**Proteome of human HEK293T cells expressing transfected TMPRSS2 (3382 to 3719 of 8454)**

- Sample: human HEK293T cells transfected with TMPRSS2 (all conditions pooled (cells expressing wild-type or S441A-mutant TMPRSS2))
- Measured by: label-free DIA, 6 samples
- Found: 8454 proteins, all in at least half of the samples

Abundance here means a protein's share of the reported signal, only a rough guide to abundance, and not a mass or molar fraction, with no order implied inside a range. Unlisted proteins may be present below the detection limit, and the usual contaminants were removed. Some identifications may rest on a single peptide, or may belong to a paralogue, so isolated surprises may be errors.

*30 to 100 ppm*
- ABAT, 4-aminobutyrate aminotransferase, mitochondrial
- ABCB10, ATP-binding cassette sub-family B member 10, mitochondrial
- ABCB6, ATP-binding cassette sub-family B member 6
- ABHD12, Lysophosphatidylserine lipase ABHD12
- ABR, Active breakpoint cluster region-related protein
- ACOT8, Acyl-coenzyme A thioesterase 8
- ACTR1A, Alpha-centractin
- ACTR5, Actin-related protein 5
- ADAMTS1, A disintegrin and metalloproteinase with thrombospondin motifs 1
- ADD2, Beta-adducin
- AGFG1, Arf-GAP domain and FG repeat-containing protein 1
- AHCYL2, Adenosylhomocysteinase 3
- AIDA, Axin interactor, dorsalization-associated protein
- AKAP8L, A-kinase anchor protein 8-like
- AKAP9, A-kinase anchor protein 9
- ALCAM, CD166 antigen
- ALDOC, Fructose-bisphosphate aldolase C
- AMZ2, Archaemetzincin-2
- ANKS1A, Ankyrin repeat and SAM domain-containing protein 1A
- ARAF, Serine/threonine-protein kinase A-Raf
- ARFGAP3, ADP-ribosylation factor GTPase-activating protein 3
- ARFRP1, ADP-ribosylation factor-related protein 1
- ARL5B/ARL5A, ADP-ribosylation factor-like protein 5B
- ARL6, ADP-ribosylation factor-like protein 6
- ARMC9, LisH domain-containing protein ARMC9
- ATP13A1, Endoplasmic reticulum transmembrane helix translocase
- ATP6V1D, V-type proton ATPase subunit D
- AVL9, Late secretory pathway protein AVL9 homolog
- B3GAT3, Galactosylgalactosylxylosylprotein 3-beta-glucuronosyltransferase 3
- BAIAP2, BAR/IMD domain-containing adapter protein 2
- BEND3, BEN domain-containing protein 3
- BLOC1S1, Biogenesis of lysosome-related organelles complex 1 subunit 1
- BPNT2, Golgi-resident adenosine 3',5'-bisphosphate 3'-phosphatase
- BRAP, BRCA1-associated protein
- BRCC3, Lys-63-specific deubiquitinase BRCC36
- BRD3, Bromodomain-containing protein 3
- BRD8, Bromodomain-containing protein 8
- BRSK2, Serine/threonine-protein kinase BRSK2
- BTAF1, TATA-binding protein-associated factor 172
- BTD, Biotinidase
- C1orf122, Uncharacterized protein C1orf122
- C1orf226, Uncharacterized protein C1orf226
- CARHSP1, Calcium-regulated heat-stable protein 1
- CARNMT1, Carnosine N-methyltransferase
- CBX2, Chromobox protein homolog 2
- CCDC71, Coiled-coil domain-containing protein 71
- CDK5RAP1, Mitochondrial tRNA methylthiotransferase CDK5RAP1
- CDKN2C, Cyclin-dependent kinase 4 inhibitor C
- CEBPB, CCAAT/enhancer-binding protein beta
- CERT1, Ceramide transfer protein
- CFDP1, Craniofacial development protein 1
- CHD3, Chromodomain-helicase-DNA-binding protein 3
- CHMP2B, Charged multivesicular body protein 2b
- CHMP3, Charged multivesicular body protein 3
- CHMP7, Charged multivesicular body protein 7
- CHUK, Inhibitor of nuclear factor kappa-B kinase subunit alpha
- CLCN7, H(+)/Cl(-) exchange transporter 7
- CLK2, Dual specificity protein kinase CLK2
- CMSS1, Protein CMSS1
- CNNM4, Metal transporter CNNM4
- CNOT10, CCR4-NOT transcription complex subunit 10
- COBLL1, Cordon-bleu protein-like 1
- COG2, Conserved oligomeric Golgi complex subunit 2
- COG3, Conserved oligomeric Golgi complex subunit 3
- COMMD9, COMM domain-containing protein 9
- CRABP2, Cellular retinoic acid-binding protein 2
- CRADD, Death domain-containing protein CRADD
- CRTC1, CREB-regulated transcription coactivator 1
- CTCF, Transcriptional repressor CTCF
- CUL4A, Cullin-4A
- CUSTOS, Protein CUSTOS
- CYC1, Cytochrome c1, heme protein, mitochondrial
- DCAF8, DDB1- and CUL4-associated factor 8
- DCK, Deoxycytidine kinase
- DDX43, Probable ATP-dependent RNA helicase DDX43
- DHRS11, Dehydrogenase/reductase SDR family member 11
- DHTKD1, 2-oxoadipate dehydrogenase complex component E1
- DIAPH3, Protein diaphanous homolog 3
- DPH1, 2-(3-amino-3-carboxypropyl)histidine synthase subunit 1
- DPM3, Dolichol-phosphate mannosyltransferase subunit 3
- DSN1, Kinetochore-associated protein DSN1 homolog
- DUS2, tRNA-dihydrouridine(20) synthase [NAD(P)+]-like
- DYNC2LI1, Cytoplasmic dynein 2 light intermediate chain 1
- ECD, Protein ecdysoneless homolog
- EEPD1, Endonuclease/exonuclease/phosphatase family domain-containing protein 1
- EGLN1, Egl nine homolog 1
- EIF2B5, Translation initiation factor eIF2B subunit epsilon
- ELP5, Elongator complex protein 5
- EP400, E1A-binding protein p400
- ERCC1, DNA excision repair protein ERCC-1
- F8A1, 40-kDa huntingtin-associated protein
- FAM133B, Protein FAM133B
- FBXO30, F-box only protein 30
- FER, Tyrosine-protein kinase Fer
- FKBP14, Peptidyl-prolyl cis-trans isomerase FKBP14
- FOXK1, Forkhead box protein K1
- GALNT2, Polypeptide N-acetylgalactosaminyltransferase 2
- GGACT, Gamma-glutamylaminecyclotransferase
- GNB1L, Guanine nucleotide-binding protein subunit beta-like protein 1
- GOLGA3, Golgin subfamily A member 3
- GOLGA5, Golgin subfamily A member 5
- GOLGB1, Golgin subfamily B member 1
- GOLT1B, Vesicle transport protein GOT1B
- GOPC, Golgi-associated PDZ and coiled-coil motif-containing protein
- GOSR1, Golgi SNAP receptor complex member 1
- GXYLT1, Glucoside xylosyltransferase 1
- HDHD2, Haloacid dehalogenase-like hydrolase domain-containing protein 2
- HEATR6, HEAT repeat-containing protein 6
- HERC2, E3 ubiquitin-protein ligase HERC2
- HERC5, E3 ISG15--protein ligase HERC5
- HJURP, Holliday junction recognition protein
- HMGA2, High mobility group protein HMGI-C
- HMGXB4, HMG domain-containing protein 4
- HPS5, BLOC-2 complex member HPS5
- HSCB, Iron-sulfur cluster co-chaperone protein HscB
- HYPK, Huntingtin-interacting protein K
- IFT20, Intraflagellar transport protein 20 homolog
- IFT22, Intraflagellar transport protein 22 homolog
- INO80C, INO80 complex subunit C
- INPP4A, Inositol polyphosphate-4-phosphatase type I A
- INTS12, Integrator complex subunit 12
- INTS15, Integrator complex subunit 15
- INTS3, Integrator complex subunit 3
- INTS4, Integrator complex subunit 4
- INTS7, Integrator complex subunit 7
- IRF2BP1, Interferon regulatory factor 2-binding protein 1
- ITCH, E3 ubiquitin-protein ligase Itchy homolog
- ITPK1, Inositol-tetrakisphosphate 1-kinase
- ITSN1, Intersectin-1
- JAM3, Junctional adhesion molecule C
- KAT7, Histone acetyltransferase KAT7
- KDM1B, Lysine-specific histone demethylase 2
- KDM2A, Lysine-specific demethylase 2A
- KIF13A, Kinesin-like protein KIF13A
- KIF20B, Kinesin-like protein KIF20B
- KLC4, Kinesin light chain 4
- KLHL36, Kelch-like protein 36
- KLHL38, Kelch-like protein 38
- KRT18, Keratin, type I cytoskeletal 18
- L3MBTL2, Lethal(3)malignant brain tumor-like protein 2
- LCOR, Ligand-dependent corepressor
- LIPA, Lysosomal acid lipase/cholesteryl ester hydrolase
- LPCAT3, Lysophospholipid acyltransferase 5
- LRRFIP2, Leucine-rich repeat flightless-interacting protein 2
- LTN1, E3 ubiquitin-protein ligase listerin
- LUC7L, Putative RNA-binding protein Luc7-like 1
- MALSU1, Mitochondrial assembly of ribosomal large subunit protein 1
- MAN2B1, Lysosomal alpha-mannosidase
- MANBA, Beta-mannosidase
- MANF, Mesencephalic astrocyte-derived neurotrophic factor
- MAP1A, Microtubule-associated protein 1A
- MAP3K20, Mitogen-activated protein kinase kinase kinase 20
- MAP4K4, Mitogen-activated protein kinase kinase kinase kinase 4
- MAPK7, Mitogen-activated protein kinase 7
- MAZ, Myc-associated zinc finger protein
- MCEE, Methylmalonyl-CoA epimerase, mitochondrial
- MELK, Maternal embryonic leucine zipper kinase
- MEN1, Menin
- MFAP3, Microfibril-associated glycoprotein 3
- MFF, Mitochondrial fission factor
- MICALL1, MICAL-like protein 1
- MLEC, Malectin
- MNAT1, CDK-activating kinase assembly factor MAT1
- MNX1, Motor neuron and pancreas homeobox protein 1
- MOB1B/MOB1A, MOB kinase activator 1B
- MPDU1, Mannose-P-dolichol utilization defect 1 protein
- MPG, DNA-3-methyladenine glycosylase
- MPHOSPH8, M-phase phosphoprotein 8
- MRPL27, Large ribosomal subunit protein bL27m
- MRPS18A, Large ribosomal subunit protein mL66
- MRPS7, Small ribosomal subunit protein uS7m
- MTARC1, Mitochondrial amidoxime-reducing component 1
- MTCH2, Mitochondrial carrier homolog 2
- MTERF4, Transcription termination factor 4, mitochondrial
- MTMR1, Phosphatidylinositol-3-phosphate phosphatase MTMR1
- MTMR14, Phosphatidylinositol-3,5-bisphosphate 3-phosphatase MTMR14
- MTURN, Maturin
- MYO9B, Unconventional myosin-IXb
- NAA38, N-alpha-acetyltransferase 38, NatC auxiliary subunit
- NAA80, N-alpha-acetyltransferase 80
- NCAM1, Neural cell adhesion molecule 1
- NCAPH2, Condensin-2 complex subunit H2
- NCKIPSD, NCK-interacting protein with SH3 domain
- NCOA2, Nuclear receptor coactivator 2
- NCOA7, Nuclear receptor coactivator 7
- NCOR1, Nuclear receptor corepressor 1
- NDUFAF2, NADH dehydrogenase [ubiquinone] 1 alpha subcomplex assembly factor 2
- NEK7, Serine/threonine-protein kinase Nek7
- NEPRO, Nucleolus and neural progenitor protein
- NES, Nestin
- NFATC2IP, NFATC2-interacting protein
- NGRN, Neugrin
- NHSL3, NHS-like protein 3
- NIP7, 60S ribosome subunit biogenesis protein NIP7 homolog
- NOB1, RNA-binding protein NOB1
- NOL8, Nucleolar protein 8
- NOTCH2, Neurogenic locus notch homolog protein 2
- NR2C2AP, Nuclear receptor 2C2-associated protein
- NT5DC3, 5'-nucleotidase domain-containing protein 3
- NUDCD3, NudC domain-containing protein 3
- OARD1, ADP-ribose glycohydrolase OARD1
- OCIAD1, OCIA domain-containing protein 1
- OGG1, N-glycosylase/DNA lyase
- P4HA1, Prolyl 4-hydroxylase subunit alpha-1
- PARS2, Probable proline--tRNA ligase, mitochondrial
- PDZD11, PDZ domain-containing protein 11
- PFDN6, Prefoldin subunit 6
- PGGT1B, Geranylgeranyl transferase type-1 subunit beta
- PHACTR4, Phosphatase and actin regulator 4
- PHF8, Histone lysine demethylase PHF8
- PI4K2A, Phosphatidylinositol 4-kinase type 2-alpha
- PIGK, GPI-anchor transamidase
- PIK3C2A, Phosphatidylinositol 4-phosphate 3-kinase C2 domain-containing subunit alpha
- PKP4, Plakophilin-4
- PLA2G15, Lysosomal phospholipase A and acyltransferase
- PLCB3, 1-phosphatidylinositol 4,5-bisphosphate phosphodiesterase beta-3
- PLEKHA1, Pleckstrin homology domain-containing family A member 1
- PLEKHA5, Pleckstrin homology domain-containing family A member 5
- PLOD2, Procollagen-lysine,2-oxoglutarate 5-dioxygenase 2
- PLPP6, Polyisoprenoid diphosphate/phosphate phosphohydrolase PLPP6
- PNKP, Bifunctional polynucleotide phosphatase/kinase
- PNPLA6, Patatin-like phospholipase domain-containing protein 6
- POFUT1, GDP-fucose protein O-fucosyltransferase 1
- POGLUT1, Protein O-glucosyltransferase 1
- POLB, DNA polymerase beta
- POLR1F, DNA-directed RNA polymerase I subunit RPA43
- PON2, Serum paraoxonase/arylesterase 2
- POP5, Ribonuclease P/MRP protein subunit POP5
- PPFIBP1, Liprin-beta-1
- PPIP5K2, Inositol hexakisphosphate and diphosphoinositol-pentakisphosphate kinase 2
- PPOX, Protoporphyrinogen oxidase
- PPP2R1B, Serine/threonine-protein phosphatase 2A 65 kDa regulatory subunit A beta isoform
- PRIM1, DNA primase small subunit
- PSME2, Proteasome activator complex subunit 2
- PSME4, Proteasome activator complex subunit 4
- PTBP2, Polypyrimidine tract-binding protein 2
- PTPRF, Receptor-type tyrosine-protein phosphatase F
- PXK, PX domain-containing protein kinase-like protein
- RAB2B, Ras-related protein Rab-2B
- RABGAP1L, Rab GTPase-activating protein 1-like
- RAD54L2, Helicase ARIP4
- RANBP6, Ran-binding protein 6
- RHOB, Rho-related GTP-binding protein RhoB
- RHOT1, Mitochondrial Rho GTPase 1
- RIMOC1, RAB7A-interacting MON1-CCZ1 complex subunit 1
- RLF, Zinc finger protein Rlf
- RMND1, Required for meiotic nuclear division protein 1 homolog
- RNF113A, E3 ubiquitin-protein ligase RNF113A
- RP9, Retinitis pigmentosa 9 protein
- RPF1, Ribosome production factor 1
- RPIA, Ribose-5-phosphate isomerase
- RPL37A, Large ribosomal subunit protein eL43
- RRM2, Ribonucleoside-diphosphate reductase subunit M2
- RRP36, Ribosomal RNA processing protein 36 homolog
- RRP7A, Ribosomal RNA-processing protein 7 homolog A
- RTKN, Rhotekin
- RTN1, Reticulon-1
- SAP130, Histone deacetylase complex subunit SAP130
- SCO1, Protein SCO1 homolog, mitochondrial
- SCO2, Protein SCO2 homolog, mitochondrial
- SDHAF2, Succinate dehydrogenase assembly factor 2, mitochondrial
- SEC22A, Vesicle-trafficking protein SEC22a
- SEC23B, Protein transport protein Sec23B
- SEL1L, Protein sel-1 homolog 1
- SELENOO, Protein adenylyltransferase SelO, mitochondrial
- SEPHS2, Selenide, water dikinase 2
- SERPINB9, Serpin B9
- SETD1A, Histone-lysine N-methyltransferase SETD1A
- SETD3, Actin-histidine N-methyltransferase
- SGPP1, Sphingosine-1-phosphate phosphatase 1
- SH2B1, SH2B adapter protein 1
- SLC12A9, Solute carrier family 12 member 9
- SLC37A3, Sugar phosphate exchanger 3
- SLC41A3, Solute carrier family 41 member 3
- SLC5A6, Sodium-dependent multivitamin transporter
- SMYD5, Protein-lysine N-trimethyltransferase SMYD5
- SNF8, Vacuolar-sorting protein SNF8
- SNTB2, Beta-2-syntrophin
- SNX21, Sorting nexin-21
- SPICE1, Spindle and centriole-associated protein 1
- SPRYD4, SPRY domain-containing protein 4
- SRSF10, Serine/arginine-rich splicing factor 10
- SSBP3, Single-stranded DNA-binding protein 3
- STK24, Serine/threonine-protein kinase 24
- STXBP1, Syntaxin-binding protein 1
- STXBP4, Syntaxin-binding protein 4
- SUN1, SUN domain-containing protein 1
- SUN2, SUN domain-containing protein 2
- SYNE2, Nesprin-2
- TAF6L, TAF6-like RNA polymerase II p300/CBP-associated factor-associated factor 65 kDa subunit 6L
- TAOK1, Serine/threonine-protein kinase TAO1
- TBC1D23, TBC1 domain family member 23
- TBC1D24, TBC1 domain family member 24
- TCF25, Ribosome quality control complex subunit TCF25
- TECR, Very-long-chain enoyl-CoA reductase
- TERF2, Telomeric repeat-binding factor 2
- TGFBRAP1, Transforming growth factor-beta receptor-associated protein 1
- TLE1, Transducin-like enhancer protein 1
- TLE5, TLE family member 5
- TMED4, Transmembrane emp24 domain-containing protein 4
- TMEM205, Transmembrane protein 205
- TMEM68, DGAT1/2-independent enzyme synthesizing storage lipids
- TNRC6B, Trinucleotide repeat-containing gene 6B protein
- TP53I3, Quinone oxidoreductase PIG3
- TRIP4, Activating signal cointegrator 1
- TRMT10A, tRNA methyltransferase 10 homolog A
- TRUB2, Pseudouridylate synthase TRUB2, mitochondrial
- TTF2, Transcription termination factor 2
- TTI1, TELO2-interacting protein 1 homolog
- TUT1, Speckle targeted PIP5K1A-regulated poly(A) polymerase
- UBAP2L, Ubiquitin-associated protein 2-like
- UBL5, Ubiquitin-like protein 5
- UHRF2, E3 ubiquitin-protein ligase UHRF2
- UNC119B, Protein unc-119 homolog B
- UPF2, Regulator of nonsense transcripts 2
- UPF3B, Regulator of nonsense transcripts 3B
- UQCC1, Ubiquinol-cytochrome c reductase complex assembly factor 1
- URI1, Unconventional prefoldin RPB5 interactor 1
- USP15, Ubiquitin carboxyl-terminal hydrolase 15
- USP38, Ubiquitin carboxyl-terminal hydrolase 38
- USP47, Ubiquitin carboxyl-terminal hydrolase 47
- UTRN, Utrophin
- VPS37A, Vacuolar protein sorting-associated protein 37A
- VPS37C, Vacuolar protein sorting-associated protein 37C
- VPS50, Syndetin
- WARS2, Tryptophan--tRNA ligase, mitochondrial
- WASF1, Actin-binding protein WASF1
- WDFY1, WD repeat and FYVE domain-containing protein 1
- WIZ, Protein Wiz
- YEATS2, YEATS domain-containing protein 2
- YES1, Tyrosine-protein kinase Yes
- YIF1B, Protein YIF1B
- YTHDC2, 3'-5' RNA helicase YTHDC2
- ZCCHC12, Zinc finger CCHC domain-containing protein 12
- ZCCHC9, Zinc finger CCHC domain-containing protein 9
- ZMYND11, Zinc finger MYND domain-containing protein 11
- ZNF780B, Zinc finger protein 780B
- ZWILCH, Protein zwilch homolog